**Proteins in the 40% ammonium sulfate precipitate of Arabidopsis thaliana leaf extract (1 to 131 of 1316)**

A total leaf protein extract from Arabidopsis thaliana was fractionated by ammonium sulfate precipitation, and the proteins that came down at 40% saturation were analysed by shotgun LC-MS/MS. Salting out separates proteins by solubility, and large or less soluble proteins tend to precipitate at lower salt concentrations. The aim of the prefractionation was to reduce sample complexity so that less abundant proteins could be detected.

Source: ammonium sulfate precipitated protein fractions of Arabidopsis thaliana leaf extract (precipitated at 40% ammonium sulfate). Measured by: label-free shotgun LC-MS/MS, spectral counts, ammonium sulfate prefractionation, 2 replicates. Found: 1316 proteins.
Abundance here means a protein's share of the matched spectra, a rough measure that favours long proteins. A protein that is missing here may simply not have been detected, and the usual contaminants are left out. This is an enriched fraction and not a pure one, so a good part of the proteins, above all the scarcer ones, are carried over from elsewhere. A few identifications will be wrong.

| rank | symbol | accession | protein name | abundance (%) | seen in | usual location |
| --- | --- | --- | --- | --- | --- | --- |
| 1 | rbcL | O03042 | Ribulose bisphosphate carboxylase large chain | 4.2 | 2/2 | plastid and chloroplast |
| 2 | RBCS-1A | P10795 | Ribulose bisphosphate carboxylase small subunit 1A, chloroplastic | 2 | 2/2 | plastid and chloroplast |
| 3 | RBCS-1B | P10796 | Ribulose bisphosphate carboxylase small subunit 1B, chloroplastic | 1.3 | 2/2 | plastid and chloroplast |
| 4 | RCA | P10896 | Ribulose bisphosphate carboxylase/oxygenase activase, chloroplastic | 1.2 | 2/2 | plastid and chloroplast |
| 5 | GLU1 | Q9ZNZ7 | Ferredoxin-dependent glutamate synthase 1, chloroplastic/mitochondrial | 1 | 2/2 | plastid and chloroplast |
| 6 | PGK1 | Q9LD57 | Phosphoglycerate kinase 1, chloroplastic | 0.86 | 2/2 | plastid and chloroplast |
| 7 | At1g32060 | P25697 | Phosphoribulokinase, chloroplastic | 0.81 | 2/2 | plastid and chloroplast |
| 8 | GLN2 | Q43127 | Glutamine synthetase, chloroplastic/mitochondrial | 0.8 | 2/2 | plastid and chloroplast |
| 9 | atpB | P19366 | ATP synthase subunit beta, chloroplastic | 0.67 | 2/2 | plastid and chloroplast |
| 10 | RBCS-3B | P10798 | Ribulose bisphosphate carboxylase small subunit 3B, chloroplastic | 0.66 | 2/2 | plastid and chloroplast |
| 11 | TKL-1 | Q8RWV0 | Transketolase-1, chloroplastic | 0.63 | 2/2 | plastid and chloroplast |
| 12 | TGG2 | Q9C5C2 | Myrosinase 2 | 0.63 | 2/2 |  |
| 13 | MS1 | O50008 | 5-methyltetrahydropteroyltriglutamate--homocysteine methyltransferase 1 | 0.6 | 2/2 | cytoplasm and cytosol |
| 14 | FBA2 | Q944G9 | Fructose-bisphosphate aldolase 2, chloroplastic | 0.54 | 2/2 | plastid and chloroplast |
| 15 | CA2 | F4K875 | Carbonic anhydrase | 0.54 | 2/2 |  |
| 16 | GAPC1 | P25858 | Glyceraldehyde-3-phosphate dehydrogenase GAPC1, cytosolic | 0.5 | 2/2 | cytoplasm and nucleus |
| 17 | CPN60B1 | P21240 | Chaperonin 60 subunit beta 1, chloroplastic | 0.49 | 2/2 | plastid and chloroplast |
| 18 | CAT2 | P25819 | Catalase-2 | 0.49 | 2/2 | cytoplasm and cytosol |
| 19 | GAPB | P25857 | Glyceraldehyde-3-phosphate dehydrogenase GAPB, chloroplastic | 0.48 | 2/2 | plastid and chloroplast |
| 20 | CPN60A1 | P21238 | Chaperonin 60 subunit alpha 1, chloroplastic | 0.47 | 2/2 | plastid and chloroplast |
| 21 | BCA1 | P27140 | Beta carbonic anhydrase 1, chloroplastic | 0.46 | 2/2 | plastid and chloroplast |
| 22 | AGT1 | Q56YA5 | Serine--glyoxylate aminotransferase | 0.46 | 2/2 | peroxisome |
| 23 | LOS1 | Q9ASR1 | Elongation factor 2 | 0.45 | 2/2 | cytoplasm |
| 24 | GLO1 | Q9LRR9 | Glycolate oxidase 1 | 0.44 | 2/2 | peroxisome |
| 25 | GAPA1 | P25856 | Glyceraldehyde-3-phosphate dehydrogenase GAPA1, chloroplastic | 0.43 | 2/2 | plastid and chloroplast |
| 26 | LOX2 | P38418 | Lipoxygenase 2, chloroplastic | 0.42 | 2/2 | plastid and chloroplast |
| 27 | ADG2 | P55229 | Glucose-1-phosphate adenylyltransferase large subunit 1, chloroplastic | 0.39 | 2/2 | plastid and chloroplast |
| 28 | PPC2 | Q5GM68 | Phosphoenolpyruvate carboxylase 2 | 0.38 | 2/2 | cytoplasm |
| 29 | PMDH2 | F4KDZ4 | Malate dehydrogenase | 0.38 | 2/2 |  |
| 30 | GGAT1 | Q9LR30 | Glutamate--glyoxylate aminotransferase 1 | 0.38 | 2/2 | peroxisome |
| 31 | At5g08670 | P83483 | ATP synthase subunit beta-1, mitochondrial | 0.37 | 2/2 | mitochondrion |
| 32 | CLPC1 | Q9FI56 | Chaperone protein ClpC1, chloroplastic | 0.37 | 2/2 | plastid and chloroplast |
| 33 | ESM1 | Q9LJG3 | GDSL esterase/lipase ESM1 | 0.33 | 2/2 | secreted |
| 34 | HSP90-5 | Q9SIF2 | Heat shock protein 90-5, chloroplastic | 0.33 | 2/2 | plastid and chloroplast |
| 35 | GLDP1 | Q94B78 | Glycine dehydrogenase (decarboxylating) 1, mitochondrial | 0.32 | 2/2 | mitochondrion |
| 36 | HSP70-6 | Q9STW6 | Heat shock 70 kDa protein 6, chloroplastic | 0.31 | 2/2 | plastid and chloroplast |
| 37 | OASB | P47999 | Cysteine synthase, chloroplastic/chromoplastic | 0.29 | 2/2 | plastid and chloroplast |
| 38 | HSP90-2 | P55737 | Heat shock protein 90-2 | 0.29 | 2/2 | cytoplasm |
| 39 | VHA-A | O23654 | V-type proton ATPase catalytic subunit A | 0.29 | 2/2 | vacuole |
| 40 | RD29A | Q06738 | Low-temperature-induced 78 kDa protein | 0.28 | 2/2 | cytoplasm |
| 41 | GDCST | O65396 | Aminomethyltransferase, mitochondrial | 0.28 | 2/2 | mitochondrion |
| 42 | PATL1 | Q56WK6 | Patellin-1 | 0.28 | 2/2 | membrane and cytoplasm |
| 43 | HPR | Q9C9W5 | Glycerate dehydrogenase HPR, peroxisomal | 0.27 | 2/2 | peroxisome |
| 44 | At3g13930 | Q8RWN9 | Dihydrolipoyllysine-residue acetyltransferase component 2 of pyruvate dehydrogenase complex, mitochondrial | 0.27 | 2/2 | mitochondrion |
| 45 | At1g29880 | O23627 | Glycine--tRNA ligase, mitochondrial 1 | 0.27 | 2/2 | mitochondrion and cytoplasm |
| 46 | PSBQ1 | Q9XFT3 | Oxygen-evolving enhancer protein 3-1, chloroplastic | 0.26 | 2/2 | plastid and chloroplast |
| 47 | PURA | Q96529 | Adenylosuccinate synthetase, chloroplastic | 0.25 | 2/2 | plastid and chloroplast |
| 48 | CPN60 | P29197 | Chaperonin CPN60, mitochondrial | 0.25 | 2/2 | mitochondrion |
| 49 | APS1 | P55228 | Glucose-1-phosphate adenylyltransferase small subunit, chloroplastic | 0.24 | 2/2 | plastid and chloroplast |
| 50 | CAT3 | Q42547 | Catalase-3 | 0.24 | 2/2 | peroxisome |
| 51 | TPP2 | F4JVN6 | Tripeptidyl-peptidase 2 | 0.24 | 2/2 |  |
| 52 | PGI1 | Q8H103 | Glucose-6-phosphate isomerase 1, chloroplastic | 0.24 | 2/2 | plastid and chloroplast |
| 53 | At1g29670 | A0A1P8ASL8 | GDSL-like Lipase/Acylhydrolase superfamily protein | 0.23 | 2/2 |  |
| 54 | HSP70-7 | Q9LTX9 | Heat shock 70 kDa protein 7, chloroplastic | 0.23 | 2/2 | plastid and chloroplast |
| 55 | CA1 | A0A1I9LQB3 | Carbonic anhydrase | 0.23 | 2/2 |  |
| 56 | GLT1 | Q9LV03 | Glutamate synthase 1 [NADH], chloroplastic | 0.23 | 2/2 | plastid and chloroplast |
| 57 | CLPB3 | Q9LF37 | Chaperone protein ClpB3, chloroplastic | 0.22 | 2/2 | plastid and chloroplast |
| 58 | AIM1 | Q9ZPI6 | Peroxisomal fatty acid beta-oxidation multifunctional protein AIM1 | 0.22 | 2/2 | peroxisome |
| 59 | At4g24830 | Q9SZX3 | Argininosuccinate synthase, chloroplastic | 0.22 | 2/2 | plastid and chloroplast |
| 60 | NIT1 | P32961 | Nitrilase 1 | 0.22 | 2/2 |  |
| 61 | TUFA | P17745 | Elongation factor Tu, chloroplastic | 0.22 | 2/2 | plastid and chloroplast |
| 62 | At1g57720 | Q9FVT2 | Probable elongation factor 1-gamma 2 | 0.21 | 2/2 |  |
| 63 | MDAR1 | Q9LFA3 | Monodehydroascorbate reductase 1, peroxisomal | 0.21 | 2/2 | peroxisome |
| 64 | PGM2 | F4I6W4 | Phosphoglucomutase/phosphomannomutase family protein | 0.21 | 2/2 |  |
| 65 | At3g58610 | Q05758 | Ketol-acid reductoisomerase, chloroplastic | 0.21 | 2/2 | plastid and chloroplast |
| 66 | GLN1-2 | Q8LCE1 | Glutamine synthetase cytosolic isozyme 1-2 | 0.21 | 2/2 | cytoplasm |
| 67 | PHS2 | Q9SD76 | Alpha-glucan phosphorylase 2, cytosolic | 0.21 | 2/2 | cytoplasm |
| 68 | TIG | Q8S9L5 | Trigger factor-like protein TIG, Chloroplastic | 0.21 | 2/2 | plastid and chloroplast |
| 69 | FBA8 | Q9LF98 | Fructose-bisphosphate aldolase 8, cytosolic | 0.2 | 2/2 | cytoplasm and cytosol |
| 70 | FBA1 | Q9SJU4 | Fructose-bisphosphate aldolase 1, chloroplastic | 0.2 | 2/2 | plastid and chloroplast |
| 71 | MTHFR1 | Q9SE60 | Methylenetetrahydrofolate reductase (NADH) 1 | 0.2 | 2/2 |  |
| 72 | PGK3 | Q9SAJ4 | Phosphoglycerate kinase 3, cytosolic | 0.2 | 2/2 | cytoplasm |
| 73 | CARB | Q42601 | Carbamoyl phosphate synthase arginine-specific large chain, chloroplastic | 0.2 | 2/2 | plastid and chloroplast |
| 74 | A1/A3/A4/… | P0DH99 | Elongation factor 1-alpha 1 | 0.2 | 2/2 | cytoplasm |
| 75 | NIR1 | Q39161 | Ferredoxin--nitrite reductase, chloroplastic | 0.19 | 2/2 | plastid and chloroplast |
| 76 | SAHH1 | O23255 | Adenosylhomocysteinase 1 | 0.19 | 2/2 |  |
| 77 | ASP5 | P46248 | Aspartate aminotransferase, chloroplastic | 0.19 | 2/2 | plastid and chloroplast |
| 78 | CPEFG | Q9SI75 | Elongation factor G, chloroplastic | 0.19 | 2/2 | plastid and chloroplast |
| 79 | PTAC16 | Q9STF2 | Protein PLASTID TRANSCRIPTIONALLY ACTIVE 16, chloroplastic | 0.19 | 2/2 | plastid and chloroplast |
| 80 | SS1 | Q9FNF2 | Starch synthase 1, chloroplastic/amyloplastic | 0.19 | 2/2 | plastid and chloroplast |
| 81 | BAS1 | Q96291 | 2-Cys peroxiredoxin BAS1, chloroplastic | 0.19 | 2/2 | plastid and chloroplast |
| 82 | CPN20 | O65282 | 20 kDa chaperonin, chloroplastic | 0.18 | 2/2 | plastid and chloroplast |
| 83 | IMDH1 | Q9FMT1 | 3-isopropylmalate dehydrogenase 1, chloroplastic | 0.18 | 2/2 | plastid and chloroplast |
| 84 | atpA | P56757 | ATP synthase subunit alpha, chloroplastic | 0.18 | 2/2 | plastid and chloroplast |
| 85 | HCF136 | O82660 | Photosystem II stability/assembly factor HCF136, chloroplastic | 0.18 | 2/2 | plastid and chloroplast |
| 86 | At2g32240 | F4ISU2 | Early endosome antigen | 0.18 | 2/2 |  |
| 87 | EIF4A1 | A8MRZ7 | Eukaryotic translation initiation factor 4A1 | 0.18 | 2/2 |  |
| 88 | TL29 | P82281 | Thylakoid lumenal 29 kDa protein, chloroplastic | 0.18 | 2/2 | plastid and chloroplast |
| 89 | At5g10920 | Q9LEU8 | Argininosuccinate lyase, chloroplastic | 0.18 | 2/2 | plastid and chloroplast |
| 90 | PHS1 | Q9LIB2 | Alpha-glucan phosphorylase 1 | 0.17 | 2/2 | plastid and chloroplast |
| 91 | LPA3 | Q8H0W0 | Protein LPA3 | 0.17 | 2/2 | plastid and chloroplast |
| 92 | DEGP1 | O22609 | Protease Do-like 1, chloroplastic | 0.17 | 2/2 | plastid and chloroplast |
| 93 | THIC | O82392 | Phosphomethylpyrimidine synthase, chloroplastic | 0.17 | 2/2 | plastid and chloroplast |
| 94 | UGP1 | A0A1I9LT02 | UTP--glucose-1-phosphate uridylyltransferase | 0.17 | 2/2 |  |
| 95 | At1g80380 | F4HS63 | p-loop containing nucleoside triphosphate hydrolases superfamily protein | 0.17 | 1/2 |  |
| 96 | GEP | Q8VZF3 | Probable glutamyl endopeptidase, chloroplastic | 0.17 | 2/2 | plastid and chloroplast |
| 97 | At3g55800 | P46283 | Sedoheptulose-1,7-bisphosphatase, chloroplastic | 0.17 | 2/2 | plastid and chloroplast |
| 98 | DAP | Q93ZN9 | LL-diaminopimelate aminotransferase, chloroplastic | 0.17 | 2/2 | plastid and chloroplast |
| 99 | VHA-C | Q9SDS7 | V-type proton ATPase subunit C | 0.17 | 2/2 | vacuole |
| 100 | CRB | A0A1P8ATL2 | Chloroplast RNA binding protein | 0.16 | 1/2 |  |
| 101 | EBM | Q75W54 | Mannosylglycoprotein endo-beta-mannosidase | 0.16 | 2/2 |  |
| 102 | PREP1 | Q9LJL3 | Presequence protease 1, chloroplastic/mitochondrial | 0.16 | 2/2 | plastid and chloroplast |
| 103 | APX1 | Q05431 | L-ascorbate peroxidase 1, cytosolic | 0.16 | 2/2 | cytoplasm |
| 104 | At3g52990 | Q94KE3 | Pyruvate kinase | 0.16 | 2/2 |  |
| 105 | RPL4D | P49691 | Large ribosomal subunit protein uL4y | 0.16 | 2/2 |  |
| 106 | HEMB1 | Q9SFH9 | Delta-aminolevulinic acid dehydratase 1, chloroplastic | 0.16 | 2/2 | plastid and chloroplast |
| 107 | At5g58330 | Q8H1E2 | Malate dehydrogenase [NADP], chloroplastic | 0.16 | 2/2 | plastid and chloroplast |
| 108 | PETs | Q9SZD6 | Polyprotein of EF-Ts, chloroplastic | 0.16 | 2/2 | plastid and chloroplast |
| 109 | TUBB5 | P29513 | Tubulin beta-5 chain | 0.16 | 1/2 | cytoplasm and cytoskeleton |
| 110 | PATL2 | Q56ZI2 | Patellin-2 | 0.15 | 2/2 | membrane and cytoplasm |
| 111 | ALAAT1 | F4I7I0 | Alanine aminotransferase 1, mitochondrial | 0.15 | 2/2 | mitochondrion |
| 112 | RPL12A/RPL12C | P36210 | Large ribosomal subunit protein bL12cz | 0.15 | 2/2 | plastid and chloroplast |
| 113 | RPL6C | Q9C9C5 | Large ribosomal subunit protein eL6x | 0.15 | 2/2 |  |
| 114 | TUBA2/TUBA4 | B9DGT7 | Tubulin alpha-2 chain | 0.15 | 2/2 | cytoplasm and cytoskeleton |
| 115 | PGDH1 | O49485 | D-3-phosphoglycerate dehydrogenase 1, chloroplastic | 0.15 | 2/2 | plastid and chloroplast |
| 116 | At3g55410 | F4IWV2 | 2-oxoglutarate dehydrogenase, E1 component | 0.15 | 2/2 |  |
| 117 | PNP1 | Q8GZQ3 | Polyribonucleotide nucleotidyltransferase 1, chloroplastic | 0.15 | 2/2 | plastid and chloroplast |
| 118 | At1g63770 | F4I3R0 | Peptidase M1 family protein | 0.15 | 2/2 |  |
| 119 | HSP70-14 | Q9S7C0 | Heat shock 70 kDa protein 14 | 0.15 | 1/2 | cytoplasm and nucleus |
| 120 | ADH2 | Q96533 | Alcohol dehydrogenase class-3 | 0.15 | 2/2 | cytoplasm |
| 121 | PDH-E1 ALPHA | O24457 | Pyruvate dehydrogenase E1 component subunit alpha-3, chloroplastic | 0.15 | 2/2 | plastid and chloroplast |
| 122 | SBT1.4 | Q9LVJ1 | Subtilisin-like protease SBT1.4 | 0.15 | 2/2 | secreted |
| 123 | DEGP2 | O82261 | Protease Do-like 2, chloroplastic | 0.14 | 2/2 | plastid and chloroplast |
| 124 | SECA1 | Q9SYI0 | Protein translocase subunit SECA1, chloroplastic | 0.14 | 2/2 | plastid and chloroplast |
| 125 | CDC48A | P54609 | Cell division control protein 48 homolog A | 0.14 | 2/2 | nucleus and cytoplasm |
| 126 | CICDH | Q9SRZ6 | Cytosolic isocitrate dehydrogenase [NADP] | 0.14 | 2/2 | cytoplasm and cytosol |
| 127 | AXS1 | Q9ZUY6 | UDP-D-apiose/UDP-D-xylose synthase 1 | 0.14 | 2/2 | cytoplasm |
| 128 | PDC2 | Q9FFT4 | Pyruvate decarboxylase 2 | 0.14 | 2/2 |  |
| 129 | CYFBP | Q9MA79 | Fructose-1,6-bisphosphatase, cytosolic | 0.14 | 2/2 | cytoplasm and nucleus |
| 130 | PSBQ2 | Q41932 | Oxygen-evolving enhancer protein 3-2, chloroplastic | 0.14 | 2/2 | plastid and chloroplast |
| 131 | MET1 | Q94BS2 | Protein MET1, chloroplastic | 0.14 | 2/2 | plastid and chloroplast |

Rubisco subunits and Rubisco activase still lead the ranking, so this fraction is not depleted of the most abundant leaf protein. Chaperonins, chloroplast HSP70 and HSP90, and large enzymes such as glutamate synthase and the glycine decarboxylase complex are prominent. This is a salt-precipitated fraction, not a whole-leaf proteome.